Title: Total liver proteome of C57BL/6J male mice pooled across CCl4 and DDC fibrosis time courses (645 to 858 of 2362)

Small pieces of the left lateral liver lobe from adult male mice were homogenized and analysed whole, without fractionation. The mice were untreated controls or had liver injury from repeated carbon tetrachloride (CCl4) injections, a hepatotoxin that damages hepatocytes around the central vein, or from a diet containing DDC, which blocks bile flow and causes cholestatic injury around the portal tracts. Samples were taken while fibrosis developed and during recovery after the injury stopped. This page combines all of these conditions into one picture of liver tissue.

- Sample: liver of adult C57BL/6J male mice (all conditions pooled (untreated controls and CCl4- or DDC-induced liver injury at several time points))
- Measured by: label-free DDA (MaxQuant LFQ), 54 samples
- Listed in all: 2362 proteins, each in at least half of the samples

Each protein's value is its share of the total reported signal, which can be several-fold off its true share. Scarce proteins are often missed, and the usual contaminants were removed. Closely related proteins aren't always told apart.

Dnpep (Aspartyl aminopeptidase) [Q9Z2W0]: 0.018%; Psma1 (Proteasome subunit alpha type-1) [Q9R1P4]: 0.018%; Hsd17b8 ((3R)-3-hydroxyacyl-CoA dehydrogenase) [P50171]: 0.018%; Rhoa (Transforming protein RhoA) [Q9QUI0]: 0.018%; Gsr (Glutathione reductase, mitochondrial) [P47791]: 0.018%; Psma4 (Proteasome subunit alpha type-4) [Q9R1P0]: 0.018%; Echdc2 (Enoyl-CoA hydratase domain-containing protein 2, mitochondrial) [Q3TLP5]: 0.018%; Sec61a1 (Protein transport protein Sec61 subunit alpha isoform 1) [P61620]: 0.017%; Pdzk1 (Na(+)/H(+) exchange regulatory cofactor NHE-RF3) [Q9JIL4]: 0.017%; Hacd3 (Very-long-chain (3R)-3-hydroxyacyl-CoA dehydratase 3) [Q8K2C9]: 0.017%; Park7 (Parkinson disease protein 7 homolog) [Q99LX0]: 0.017%; Tecr (Very-long-chain enoyl-CoA reductase) [Q9CY27]: 0.017%; Txnl1 (Thioredoxin-like protein 1) [Q8CDN6]: 0.017%; Cmbl (Carboxymethylenebutenolidase homolog) [Q8R1G2]: 0.017%; Psmd12 (26S proteasome non-ATPase regulatory subunit 12) [Q9D8W5]: 0.017%; Anxa7 (Annexin A7) [Q07076]: 0.017%; Gk (Glycerol kinase) [Q64516]: 0.017%; Rps20 (Small ribosomal subunit protein uS10) [P60867]: 0.017%; Psmc4 (26S proteasome regulatory subunit 6B) [P54775]: 0.017%; Serpina3m (Serine protease inhibitor A3M) [Q03734]: 0.017%; Fggy (FGGY carbohydrate kinase domain-containing protein) [A2AJL3]: 0.017%; Psmb5 (Proteasome subunit beta type-5) [O55234]: 0.017%; Atp1b1 (Sodium/potassium-transporting ATPase subunit beta-1) [P14094]: 0.017%; Psmb3 (Proteasome subunit beta type-3) [Q9R1P1]: 0.017%; Usp5 (Ubiquitin carboxyl-terminal hydrolase 5) [P56399]: 0.016%; Ces2c (Acylcarnitine hydrolase) [Q91WG0]: 0.016%; Fth1 (Ferritin heavy chain) [P09528]: 0.016%.
Gstt3 (Glutathione S-transferase theta-3) [Q99L20]: 0.016%; Atp11c (Phospholipid-transporting ATPase 11C) [Q9QZW0]: 0.016%; Uqcrq (Cytochrome b-c1 complex subunit 8) [Q9CQ69]: 0.016%; Arpc1b (Actin-related protein 2/3 complex subunit 1B) [Q9WV32]: 0.016%; Atl3 (Atlastin-3) [Q91YH5]: 0.016%; Nipsnap3b (Protein NipSnap homolog 3B) [Q9CQE1]: 0.016%; Iars1 (Isoleucine--tRNA ligase, cytoplasmic) [Q8BU30]: 0.016%; Rps10 (Small ribosomal subunit protein eS10) [P63325]: 0.016%; Man2a1 (Alpha-mannosidase 2) [P27046]: 0.016%; Psme2 (Proteasome activator complex subunit 2) [P97372]: 0.016%; H1-0 (Histone H1.0) [P10922]: 0.016%; Serpina3k (Serine protease inhibitor A3K) [P07759]: 0.016%; Pter (N-acetyltaurine hydrolase) [Q60866]: 0.016%; Apeh (Acylamino-acid-releasing enzyme) [Q8R146]: 0.016%; Coq8a (Atypical kinase COQ8A, mitochondrial) [Q60936]: 0.016%; Bpnt1 (3'(2'),5'-bisphosphate nucleotidase 1) [Q9Z0S1]: 0.016%; Actn1 (Alpha-actinin-1) [Q7TPR4]: 0.016%; Fabp5 (Fatty acid-binding protein 5) [Q05816]: 0.016%; Ces1c (Carboxylesterase 1C) [P23953]: 0.016%; Gnai2 (Guanine nucleotide-binding protein G(i) subunit alpha-2) [P08752]: 0.016%; Rap1b (Ras-related protein Rap-1b) [Q99JI6]: 0.016%; Sec22b (Vesicle-trafficking protein SEC22b) [O08547]: 0.016%; Eif2s1 (Eukaryotic translation initiation factor 2 subunit 1) [Q6ZWX6]: 0.015%; Vcl (Vinculin) [Q64727]: 0.015%; Slc25a12 (Electrogenic aspartate/glutamate antiporter SLC25A12, mitochondrial) [Q8BH59]: 0.015%; Lta4h (Leukotriene A-4 hydrolase) [P24527]: 0.015%; Rac1/Rac3 (Ras-related C3 botulinum toxin substrate 1) [P63001]: 0.015%.
Psmd11 (26S proteasome non-ATPase regulatory subunit 11) [Q8BG32]: 0.015%; Galk1 (Galactokinase) [Q9R0N0]: 0.015%; Prps1 (Ribose-phosphate pyrophosphokinase 1) [Q9D7G0]: 0.015%; Eif3c (Eukaryotic translation initiation factor 3 subunit C) [Q8R1B4]: 0.015%; Rdh16 (Retinol dehydrogenase 16) [O54909]: 0.015%; Fermt2 (Fermitin family homolog 2) [Q8CIB5]: 0.015%; Ybx1 (Y-box-binding protein 1) [P62960]: 0.015%; Tpmt (Thiopurine S-methyltransferase) [O55060]: 0.015%; Vps35 (Vacuolar protein sorting-associated protein 35) [Q9EQH3]: 0.015%; Ap2m1 (AP-2 complex subunit mu) [P84091]: 0.015%; Rab11b/Rab11a (Ras-related protein Rab-11B) [P46638]: 0.015%; H1-5 (Histone H1.5) [P43276]: 0.015%; Slco1b2 (Solute carrier organic anion transporter family member 1B2) [Q9JJL3]: 0.014%; Echdc3 (Enoyl-CoA hydratase domain-containing protein 3, mitochondrial) [Q9D7J9]: 0.014%; Gamt (Guanidinoacetate N-methyltransferase) [O35969]: 0.014%, found in 53 of 54; Hp (Haptoglobin) [Q61646]: 0.014%; Abce1 (ATP-binding cassette sub-family E member 1) [P61222]: 0.014%; Prep (Prolyl endopeptidase) [Q9QUR6]: 0.014%; H2ac20/Hist2h2aa1 (Histone H2A type 2-C) [Q64523]: 0.014%, found in 49 of 54; Ap1b1 (AP-1 complex subunit beta-1) [O35643]: 0.014%; Psma5 (Proteasome subunit alpha type-5) [Q9Z2U1]: 0.014%; Dhx9 (ATP-dependent RNA helicase A) [O70133]: 0.014%; Anpep (Aminopeptidase N) [P97449]: 0.014%; Gstt2 (Glutathione S-transferase theta-2) [Q61133]: 0.014%; Eif4g1 (Eukaryotic translation initiation factor 4 gamma 1) [Q6NZJ6]: 0.014%; Rps15 (Small ribosomal subunit protein uS19) [P62843]: 0.014%; Gc (Vitamin D-binding protein) [P21614]: 0.014%.
Tuba1b (Tubulin alpha-1B chain) [P05213]: 0.014%, found in 46 of 54; Qars1 (Glutamine--tRNA ligase) [Q8BML9]: 0.014%; Cdc42 (Cell division control protein 42 homolog) [P60766]: 0.014%; Capza2 (F-actin-capping protein subunit alpha-2) [P47754]: 0.014%; Pebp1 (Phosphatidylethanolamine-binding protein 1) [P70296]: 0.014%; Sec24a (Protein transport protein Sec24A) [Q3U2P1]: 0.014%; Ak3 (GTP:AMP phosphotransferase AK3, mitochondrial) [Q9WTP7]: 0.014%; Ppp2r1a (Serine/threonine-protein phosphatase 2A 65 kDa regulatory subunit A alpha isoform) [Q76MZ3]: 0.014%; Capzb (F-actin-capping protein subunit beta) [P47757]: 0.014%; Iigp1 (Interferon-inducible GTPase 1) [Q9QZ85]: 0.014%; Ech1 (Delta(3,5)-Delta(2,4)-dienoyl-CoA isomerase, mitochondrial) [O35459]: 0.014%; Gnb2 (Guanine nucleotide-binding protein G(I)/G(S)/G(T) subunit beta-2) [P62880]: 0.014%, found in 51 of 54; Rps19 (Small ribosomal subunit protein eS19) [Q9CZX8]: 0.014%; Samm50 (Sorting and assembly machinery component 50 homolog) [Q8BGH2]: 0.014%; Upb1 (Beta-ureidopropionase) [Q8VC97]: 0.014%; Pdxk (Pyridoxal kinase) [Q8K183]: 0.014%; Pura (Transcriptional activator protein Pur-alpha) [P42669]: 0.014%; Farsb (Phenylalanine--tRNA ligase beta subunit) [Q9WUA2]: 0.014%; Hibadh (3-hydroxyisobutyrate dehydrogenase, mitochondrial) [Q99L13]: 0.014%; Dpysl2 (Dihydropyrimidinase-related protein 2) [O08553]: 0.013%; Txndc5 (Thioredoxin domain-containing protein 5) [Q91W90]: 0.013%; Ddah1 (N(G),N(G)-dimethylarginine dimethylaminohydrolase 1) [Q9CWS0]: 0.013%; Tardbp (TAR DNA-binding protein 43) [Q921F2]: 0.013%; Psmd6 (26S proteasome non-ATPase regulatory subunit 6) [Q99JI4]: 0.013%; Hsd17b2 (Estradiol 17-beta-dehydrogenase 2) [P51658]: 0.013%; Gpd2 (Glycerol-3-phosphate dehydrogenase, mitochondrial) [Q64521]: 0.013%; Ndufa13 (NADH dehydrogenase [ubiquinone] 1 alpha subcomplex subunit 13) [Q9ERS2]: 0.013%.
Nampt (Nicotinamide phosphoribosyltransferase) [Q99KQ4]: 0.013%; Septin2 (Septin-2) [P42208]: 0.013%; Lars1 (Leucine--tRNA ligase, cytoplasmic) [Q8BMJ2]: 0.013%; Myo1c (Unconventional myosin-Ic) [Q9WTI7]: 0.013%; Apoe (Apolipoprotein E) [P08226]: 0.013%; Serpinh1 (Serpin H1) [P19324]: 0.013%; Gnb1 (Guanine nucleotide-binding protein G(I)/G(S)/G(T) subunit beta-1) [P62874]: 0.013%; Rab2a (Ras-related protein Rab-2A) [P53994]: 0.013%; Eef1d (Elongation factor 1-delta) [P57776]: 0.013%; Ywhab (14-3-3 protein beta/alpha) [Q9CQV8]: 0.013%; Psmb2 (Proteasome subunit beta type-2) [Q9R1P3]: 0.013%; Pcbp2 (Poly(rC)-binding protein 2) [Q61990]: 0.013%, found in 52 of 54; Erap1 (Endoplasmic reticulum aminopeptidase 1) [Q9EQH2]: 0.012%; Hnrnph2 (Heterogeneous nuclear ribonucleoprotein H2) [P70333]: 0.012%; Serpinc1 (Antithrombin-III) [P32261]: 0.012%; Hnrnpa1 (Heterogeneous nuclear ribonucleoprotein A1) [P49312]: 0.012%; Nudt19 (Acyl-coenzyme A diphosphatase NUDT19) [P11930]: 0.012%; Eif3d (Eukaryotic translation initiation factor 3 subunit D) [O70194]: 0.012%; Ak2 (Adenylate kinase 2, mitochondrial) [Q9WTP6]: 0.012%; Plg (Plasminogen) [P20918]: 0.012%; Pygb (Glycogen phosphorylase, brain form) [Q8CI94]: 0.012%; Sfpq (Splicing factor, proline- and glutamine-rich) [Q8VIJ6]: 0.012%; Ddc (Aromatic-L-amino-acid decarboxylase) [O88533]: 0.012%; Nomo1 (BOS complex subunit NOMO1) [Q6GQT9]: 0.012%; Sacm1l (Phosphatidylinositol-3-phosphatase SAC1) [Q9EP69]: 0.012%; Myo1b (Unconventional myosin-Ib) [P46735]: 0.012%; Rpl35a (Large ribosomal subunit protein eL33) [O55142]: 0.012%.
Ndufb4 (NADH dehydrogenase [ubiquinone] 1 beta subcomplex subunit 4) [Q9CQC7]: 0.012%; Sars1 (Serine--tRNA ligase, cytoplasmic) [P26638]: 0.012%; Cope (Coatomer subunit epsilon) [O89079]: 0.012%; Tpp2 (Tripeptidyl-peptidase 2) [Q64514]: 0.012%; Sptan1 (Spectrin alpha chain, non-erythrocytic 1) [P16546]: 0.012%; Kpnb1 (Importin subunit beta-1) [P70168]: 0.012%; Iars2 (Isoleucine--tRNA ligase, mitochondrial) [Q8BIJ6]: 0.012%; Psmc5 (26S proteasome regulatory subunit 8) [P62196]: 0.012%; Mlycd (Malonyl-CoA decarboxylase, mitochondrial) [Q99J39]: 0.012%; Cyc1 (Cytochrome c1, heme protein, mitochondrial) [Q9D0M3]: 0.012%; Psmb6 (Proteasome subunit beta type-6) [Q60692]: 0.012%; Glyctk (Glycerate kinase) [Q8QZY2]: 0.012%; Gatd3 (Glutamine amidotransferase-like class 1 domain-containing protein 3, mitochondrial) [Q9D172]: 0.012%, found in 53 of 54; Cyp2c40 (Cytochrome P450 2C40) [P56657]: 0.012%; Hnrnpc (Heterogeneous nuclear ribonucleoproteins C1/C2) [Q9Z204]: 0.012%; Ddx1 (ATP-dependent RNA helicase DDX1) [Q91VR5]: 0.012%; Dnajc3 (DnaJ homolog subfamily C member 3) [Q91YW3]: 0.012%; Pon3 (Serum paraoxonase/lactonase 3) [Q62087]: 0.012%; Isoc1 (Isochorismatase domain-containing protein 1) [Q91V64]: 0.012%; Psmc2 (26S proteasome regulatory subunit 7) [P46471]: 0.012%; Cotl1 (Coactosin-like protein) [Q9CQI6]: 0.012%; Mogs (Mannosyl-oligosaccharide glucosidase) [Q80UM7]: 0.012%; Letm1 (Mitochondrial proton/calcium exchanger protein) [Q9Z2I0]: 0.012%; Abcc2 (ATP-binding cassette sub-family C member 2) [Q8VI47]: 0.012%; Cbr4 (3-oxoacyl-[acyl-carrier-protein] reductase) [Q91VT4]: 0.012%; Mtatp8 (ATP synthase F(0) complex subunit 8) [P03930]: 0.012%, found in 40 of 54; Eif3l (Eukaryotic translation initiation factor 3 subunit L) [Q8QZY1]: 0.011%.
Rab6a (Ras-related protein Rab-6A) [P35279]: 0.011%; Gstm6 (Glutathione S-transferase Mu 6) [O35660]: 0.011%; Rab1b (Ras-related protein Rab-1B) [Q9D1G1]: 0.011%; Ndufa12 (NADH dehydrogenase [ubiquinone] 1 alpha subcomplex subunit 12) [Q7TMF3]: 0.011%; Tdo2 (Tryptophan 2,3-dioxygenase) [P48776]: 0.011%; Twf1 (Twinfilin-1) [Q91YR1]: 0.011%; Ppp1ca (Serine/threonine-protein phosphatase PP1-alpha catalytic subunit) [P62137]: 0.011%; Ssr1 (Translocon-associated protein subunit alpha) [Q9CY50]: 0.011%; Rpl38 (Large ribosomal subunit protein eL38) [Q9JJI8]: 0.011%; Clybl (Citramalyl-CoA lyase, mitochondrial) [Q8R4N0]: 0.011%; Atp5pd (ATP synthase peripheral stalk subunit d, mitochondrial) [Q9DCX2]: 0.011%; Cox6a1 (Cytochrome c oxidase subunit 6A1, mitochondrial) [P43024]: 0.011%; Psma3 (Proteasome subunit alpha type-3) [O70435]: 0.011%; Shpk (Sedoheptulokinase) [Q9D5J6]: 0.011%; Iqgap1 (Ras GTPase-activating-like protein IQGAP1) [Q9JKF1]: 0.011%; Aadat (Kynurenine/alpha-aminoadipate aminotransferase, mitochondrial) [Q9WVM8]: 0.011%; Arpc3 (Actin-related protein 2/3 complex subunit 3) [Q9JM76]: 0.011%; Atp6v1b2 (V-type proton ATPase subunit B, brain isoform) [P62814]: 0.011%; Cyp4a12a (Cytochrome P450 4A12A) [Q91WL5]: 0.011%; Mlec (Malectin) [Q6ZQI3]: 0.011%; Gsto1 (Glutathione S-transferase omega-1) [O09131]: 0.011%; Kars1 (Lysine--tRNA ligase) [Q99MN1]: 0.011%; Rtcb (RNA-splicing ligase RtcB homolog) [Q99LF4]: 0.011%; Rab5c (Ras-related protein Rab-5C) [P35278]: 0.011%; Hnrnpm (Heterogeneous nuclear ribonucleoprotein M) [Q9D0E1]: 0.011%; Ctnna1 (Catenin alpha-1) [P26231]: 0.01%; Serpinb6 (Serpin B6) [Q60854]: 0.01%.
Pcyox1 (Prenylcysteine oxidase 1) [Q9CQF9]: 0.01%; Psmd14 (26S proteasome non-ATPase regulatory subunit 14) [O35593]: 0.01%; Pdcd6ip (Programmed cell death 6-interacting protein) [Q9WU78]: 0.01%; Hprt1 (Hypoxanthine-guanine phosphoribosyltransferase) [P00493]: 0.01%; Rpl34 (Large ribosomal subunit protein eL34) [Q9D1R9]: 0.01%, found in 49 of 54; Pgls (6-phosphogluconolactonase) [Q9CQ60]: 0.01%; Adhfe1 (Hydroxyacid-oxoacid transhydrogenase, mitochondrial) [Q8R0N6]: 0.01%, found in 50 of 54; Septin7 (Septin-7) [O55131]: 0.01%; Echdc1 (Ethylmalonyl-CoA decarboxylase) [Q9D9V3]: 0.01%; Rps27 (Small ribosomal subunit protein eS27) [Q6ZWU9]: 0.01%; Bbox1 (Gamma-butyrobetaine dioxygenase) [Q924Y0]: 0.01%; Dcxr (L-xylulose reductase) [Q91X52]: 0.01%; Uqcr10 (Cytochrome b-c1 complex subunit 9) [Q8R1I1]: 0.01%; A1cf (APOBEC1 complementation factor) [Q5YD48]: 0.01%; Eif5a (Eukaryotic translation initiation factor 5A-1) [P63242]: 0.01%; Vcpip1 (Deubiquitinating protein VCPIP1) [Q8CDG3]: 0.01%, found in 47 of 54; Uso1 (General vesicular transport factor p115) [Q9Z1Z0]: 0.01%; Gchfr (GTP cyclohydrolase 1 feedback regulatory protein) [P99025]: 0.0099%; Syncrip (Heterogeneous nuclear ribonucleoprotein Q) [Q7TMK9]: 0.0099%; Surf4 (Surfeit locus protein 4) [Q64310]: 0.0099%; Thnsl2 (Threonine synthase-like 2) [Q80W22]: 0.0098%; Coro1c (Coronin-1C) [Q9WUM4]: 0.0098%; Eci2 (Enoyl-CoA delta isomerase 2) [Q9WUR2]: 0.0097%; Ywhah (14-3-3 protein eta) [P68510]: 0.0097%; Hnrnpl (Heterogeneous nuclear ribonucleoprotein L) [Q8R081]: 0.0097%.